csn-4 (COP9 signalosome complex subunit 4), Neurospora crassa

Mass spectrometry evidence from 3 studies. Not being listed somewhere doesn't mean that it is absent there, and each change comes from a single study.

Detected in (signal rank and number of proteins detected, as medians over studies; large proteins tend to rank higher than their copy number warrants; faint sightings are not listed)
  conidia	no. 1100 of 3600 (1 study)
  cultured cells	no. 1800 of 3200 (2 studies, 1600 to 1900)
  mycelium	no. 2300 of 3600 (1 study)